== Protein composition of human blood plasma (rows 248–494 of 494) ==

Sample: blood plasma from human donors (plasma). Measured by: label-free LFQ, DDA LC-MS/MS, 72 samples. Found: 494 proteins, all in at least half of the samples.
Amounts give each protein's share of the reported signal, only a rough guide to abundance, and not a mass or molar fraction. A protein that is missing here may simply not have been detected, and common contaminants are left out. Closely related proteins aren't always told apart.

gene	name	abundance (ppm)
IGLV9-49	Immunoglobulin lambda variable 9-49	16
CD109	CD109 antigen	16
IGKV1-39	Immunoglobulin kappa variable 1-39	15
GP1BA	Platelet glycoprotein Ib alpha chain	15
PCYOX1	Prenylcysteine oxidase 1	15
FGFR1	Fibroblast growth factor receptor 1	14
MYH9	Myosin-9	14
RTN4RL2	Reticulon-4 receptor-like 2	14
S100A8	Protein S100-A8	14
IGHV1-24	Immunoglobulin heavy variable 1-24	14
NRP2	Neuropilin-2	14
IGHG3	Immunoglobulin heavy constant gamma 3	13
PROZ	Vitamin K-dependent protein Z	13
GGCT	Gamma-glutamylcyclotransferase	13
MST1	Hepatocyte growth factor-like protein	12
FAM3C	Protein FAM3C	12
COMP	Cartilage oligomeric matrix protein	12
SELL	L-selectin	11
NRP1	Neuropilin-1	11
COL6A3	Collagen alpha-3(VI) chain	11
HMCN2	Hemicentin-2	11
ALDOA	Fructose-bisphosphate aldolase A	11
CD14	Monocyte differentiation antigen CD14	11
RBP2	Retinol-binding protein 2	10
NCAM1	Neural cell adhesion molecule 1	10
PTGDS	Prostaglandin-H2 D-isomerase	10
FLNA	Filamin-A	10
PRG2	Bone marrow proteoglycan	9.8
SELENBP1	Methanethiol oxidase	9.7
MSN	Moesin	9.6
FCN2	Ficolin-2	9.5
MASP2	Mannan-binding lectin serine protease 2	9.4
CETP	Cholesteryl ester transfer protein	9.4
CAT	Catalase	9.4
JUP	Junction plakoglobin	9.3
BLVRB	Flavin reductase (NADPH)	9.1
MBL2	Mannose-binding protein C	8.9
NAGLU	Alpha-N-acetylglucosaminidase	8.9
ALDOB	Fructose-bisphosphate aldolase B	8.9
IGF2R	Cation-independent mannose-6-phosphate receptor	8.9
CA2	Carbonic anhydrase 2	8.9
FCGBP	IgGFc-binding protein	8.9
ICAM3	Intercellular adhesion molecule 3	8.8
VCAN	Versican core protein	8.8
IGHV3-30	Immunoglobulin heavy variable 3-30	8.6
TKT	Transketolase	8.5
HSPA5	Endoplasmic reticulum chaperone BiP	8.5
LSAMP	Limbic system-associated membrane protein	8.3
NEB	Nebulin	8.2
PKM	Pyruvate kinase PKM	8
DPP4	Dipeptidyl peptidase 4	7.9
LYZ	Lysozyme C	7.7
APMAP	Adipocyte plasma membrane-associated protein	7.3
CHL1	Neural cell adhesion molecule L1-like protein	7.2
CFP	Properdin	7.1
PRAP1	Proline-rich acidic protein 1	7
HEXA	Beta-hexosaminidase subunit alpha	6.9
DPEP2	Dipeptidase 2	6.9
TNC	Tenascin	6.8
EEF2	Elongation factor 2	6.7
NOTCH2	Neurogenic locus notch homolog protein 2	6.6
MCAM	Cell surface glycoprotein MUC18	6.6
CDH1	Cadherin-1	6.5
ENO1	Alpha-enolase	6.2
DPP7	Dipeptidyl peptidase 2	6
GPI	Glucose-6-phosphate isomerase	5.9
LYVE1	Lymphatic vessel endothelial hyaluronic acid receptor 1	5.9
MSLN	Mesothelin	5.9
PEPD	Xaa-Pro dipeptidase	5.8
YWHAE	14-3-3 protein epsilon	5.7
ENPEP	Glutamyl aminopeptidase	5.7
CDH2	Cadherin-2	5.6
VNN1	Pantetheinase	5.4
SSC5D	Soluble scavenger receptor cysteine-rich domain-containing protein SSC5D	5.4
GGH	Gamma-glutamyl hydrolase	5.2
GSR	Glutathione reductase, mitochondrial	5.2
CD44	CD44 antigen	5.1
MYH7/MYH6	Myosin-7	5.1
CST3	Cystatin-C	5
PTPRS	Receptor-type tyrosine-protein phosphatase S	5
ITGB2	Integrin beta-2	4.9
COL6A1	Collagen alpha-1(VI) chain	4.8
ACE	Angiotensin-converting enzyme	4.8
TAGLN2	Transgelin-2	4.8
PTPRF	Receptor-type tyrosine-protein phosphatase F	4.6
FERMT3	Fermitin family homolog 3	4.6
PFN1	Profilin-1	4.6
CSPG4	Chondroitin sulfate proteoglycan 4	4.6
COTL1	Coactosin-like protein	4.5
PAM	Peptidyl-glycine alpha-amidating monooxygenase	4.5
TLN1	Talin-1	4.4
MDH1	Malate dehydrogenase, cytoplasmic	4.4
PRCP	Lysosomal Pro-X carboxypeptidase	4.4
IVL	Involucrin	4.4
KIT	Mast/stem cell growth factor receptor Kit	4.3
IGFBP6	Insulin-like growth factor-binding protein 6	4.3
IDS	Iduronate 2-sulfatase	4.2
FCGR3B	Low affinity immunoglobulin gamma Fc region receptor III-B	4.2
SPINK5	Serine protease inhibitor Kazal-type 5	4.1
NCAM2	Neural cell adhesion molecule 2	4.1
GOLM2	Protein GOLM2	4
ENPP2	Autotaxin	4
PDIA4	Protein disulfide-isomerase A4	4
PPIA	Peptidyl-prolyl cis-trans isomerase A	3.9
CHGB	Secretogranin-1	3.8
LAMP2	Lysosome-associated membrane glycoprotein 2	3.8
HEG1	Protein HEG homolog 1	3.8
SPP2	Secreted phosphoprotein 24	3.7
LAMA2	Laminin subunit alpha-2	3.7
CACNA2D1	Voltage-dependent calcium channel subunit alpha-2/delta-1	3.7
AMY1A	Alpha-amylase 1	3.7
PRDX6	Peroxiredoxin-6	3.6
LDHB	L-lactate dehydrogenase B chain	3.6
ABI3BP	Target of Nesh-SH3	3.5
PKHD1L1	Fibrocystin-L	3.5
HMCN1	Hemicentin-1	3.4
HSP90AB1	Heat shock protein HSP 90-beta	3.4
CNTN1	Contactin-1	3.4
STAB1	Stabilin-1	3.4
CES1	Liver carboxylesterase 1	3.3
FGL1	Fibrinogen-like protein 1	3.3
CFHR3	Complement factor H-related protein 3	3.3
PDLIM1	PDZ and LIM domain protein 1	3.2
NME2	Nucleoside diphosphate kinase B	3.1
ANG	Angiogenin	3.1
HYOU1	Hypoxia up-regulated protein 1	3.1
P4HB	Protein disulfide-isomerase	3
ITGA1	Integrin alpha-1	3
ADAMTS13	A disintegrin and metalloproteinase with thrombospondin motifs 13	2.9
GAPDH	Glyceraldehyde-3-phosphate dehydrogenase	2.8
CD163	Scavenger receptor cysteine-rich type 1 protein M130	2.8
TPM1	Tropomyosin alpha-1 chain	2.8
PECAM1	Platelet endothelial cell adhesion molecule	2.8
FGL2	Fibroleukin	2.8
ERAP1	Endoplasmic reticulum aminopeptidase 1	2.8
CDH13	Cadherin-13	2.7
VASN	Vasorin	2.7
PM20D1	N-fatty-acyl-amino acid synthase/hydrolase PM20D1	2.6
TPI1	Triosephosphate isomerase	2.6
FTL	Ferritin light chain	2.6
NUCB1	Nucleobindin-1	2.5
EEF1A1/EEF1A1P5/EEF1A2	Elongation factor 1-alpha 1	2.5
CHGA	Chromogranin-A	2.5
MAN2A1	Alpha-mannosidase 2	2.5
EGFR	Epidermal growth factor receptor	2.4
SOD1	Superoxide dismutase [Cu-Zn]	2.4
IL1RAP	Interleukin-1 receptor accessory protein	2.4
PCOLCE	Procollagen C-endopeptidase enhancer 1	2.4
FLNC	Filamin-C	2.4
COL3A1	Collagen alpha-1(III) chain	2.3
UBC/UBB/RPS27A/…	Polyubiquitin-C	2.3
CALD1	Caldesmon	2.3
CNTN4	Contactin-4	2.3
PNP	Purine nucleoside phosphorylase	2.3
ATP5F1A	ATP synthase F(1) complex subunit alpha, mitochondrial	2.3
SLC3A2	Amino acid transporter heavy chain SLC3A2	2.2
LAMC1	Laminin subunit gamma-1	2.2
PRKCSH	Glucosidase 2 subunit beta	2.2
RCN1	Reticulocalbin-1	2.2
YWHAZ	14-3-3 protein zeta/delta	2.2
UBA1	Ubiquitin-like modifier-activating enzyme 1	2.1
TPP1	Tripeptidyl-peptidase 1	2.1
PTPRZ1	Receptor-type tyrosine-protein phosphatase zeta	2.1
APP	Amyloid-beta precursor protein	2
POSTN	Periostin	2
CTBS	Di-N-acetylchitobiase	2
FAP	Prolyl endopeptidase FAP	1.9
MANBA	Beta-mannosidase	1.9
PSAP	Prosaposin	1.9
PTPRM	Receptor-type tyrosine-protein phosphatase mu	1.9
GALNT2	Polypeptide N-acetylgalactosaminyltransferase 2	1.8
PDIA3	Protein disulfide-isomerase A3	1.8
CKM	Creatine kinase M-type	1.7
VIM	Vimentin	1.7
MINPP1	Multiple inositol polyphosphate phosphatase 1	1.7
CSF1R	Macrophage colony-stimulating factor 1 receptor	1.7
AHNAK	Neuroblast differentiation-associated protein AHNAK	1.7
HSP90AA1	Heat shock protein HSP 90-alpha	1.7
PCSK9	Proprotein convertase subtilisin/kexin type 9	1.7
SERPINA11	Serpin A11	1.7
MRC1	Macrophage mannose receptor 1	1.6
SLC38A10	Solute carrier family 38 member 10	1.6
NRCAM	Neuronal cell adhesion molecule	1.6
TFRC	Transferrin receptor protein 1	1.5
BMP1	Bone morphogenetic protein 1	1.5
HSPA1A/HSPA1B	Heat shock 70 kDa protein 1A	1.5
SOD3	Extracellular superoxide dismutase [Cu-Zn]	1.5
TMEM40	Transmembrane protein 40	1.4
MEGF8	Multiple epidermal growth factor-like domains protein 8	1.4
F8	Coagulation factor VIII	1.4
TUBB/TUBB2B	Tubulin beta chain	1.4
GOLM1	Golgi membrane protein 1	1.3
PLXNB2	Plexin-B2	1.2
CTSZ	Cathepsin Z	1.2
GOT1	Aspartate aminotransferase, cytoplasmic	1.2
CFL1	Cofilin-1	1.2
UGP2	UTP--glucose-1-phosphate uridylyltransferase	1.2
PGAM1	Phosphoglycerate mutase 1	1.2
PLXDC2	Plexin domain-containing protein 2	1.2
CALM1	Calmodulin	1.1
NSFL1C	NSFL1 cofactor p47	1.1
SEMA4B	Semaphorin-4B	1.1
PVR	Poliovirus receptor	1.1
EXT2	Exostosin-2	1.1
THBS4	Thrombospondin-4	1.1
EXTL2	Exostosin-like 2	1.1
PTPRJ	Receptor-type tyrosine-protein phosphatase eta	1.1
GGT1/GGT3P/GGT2P	Glutathione hydrolase 1 proenzyme	1.1
ERAP2	Endoplasmic reticulum aminopeptidase 2	1.1
PGK1	Phosphoglycerate kinase 1	1
AOC3	Amine oxidase [copper-containing] 3	1
FLT4	Vascular endothelial growth factor receptor 3	1
PEBP4	Phosphatidylethanolamine-binding protein 4	1
FUCA1	Tissue alpha-L-fucosidase	0.96
MMP2	72 kDa type IV collagenase	0.95
ITGB1	Integrin beta-1	0.94
ICAM1	Intercellular adhesion molecule 1	0.93
SMPDL3A	Cyclic GMP-AMP phosphodiesterase SMPDL3A	0.88
GANAB	Neutral alpha-glucosidase AB	0.86
LTA4H	Leukotriene A-4 hydrolase	0.86
SUSD5	Sushi domain-containing protein 5	0.86
COL18A1	Collagen alpha-1(XVIII) chain	0.77
OLFM1	Noelin	0.77
EFEMP1	EGF-containing fibulin-like extracellular matrix protein 1	0.76
LDHA	L-lactate dehydrogenase A chain	0.74
F7	Coagulation factor VII	0.74
GDI1	Rab GDP dissociation inhibitor alpha	0.74
ANXA2/ANXA2P2	Annexin A2	0.7
LCN2	Neutrophil gelatinase-associated lipocalin	0.7
HEXB	Beta-hexosaminidase subunit beta	0.66
ADGRF5	Adhesion G protein-coupled receptor F5	0.63
HSPD1	60 kDa heat shock protein, mitochondrial	0.59
PDGFRB	Platelet-derived growth factor receptor beta	0.52
CDH6	Cadherin-6	0.48
SIRPA	Tyrosine-protein phosphatase non-receptor type substrate 1	0.47
IL1R2	Interleukin-1 receptor type 2	0.46
CDHR2	Cadherin-related family member 2	0.46
NPM1	Nucleophosmin	0.44
BST1	ADP-ribosyl cyclase/cyclic ADP-ribose hydrolase 2	0.43
SPP1	Osteopontin	0.42
SERPINB1	Leukocyte elastase inhibitor	0.39
IGFBP2	Insulin-like growth factor-binding protein 2	0.38
CD99	CD99 antigen	0.37
BASP1	Brain acid soluble protein 1	0.35
YWHAB	14-3-3 protein beta/alpha	0.33
C1QTNF3	Complement C1q tumor necrosis factor-related protein 3	0.31
PROCR	Endothelial protein C receptor	0.31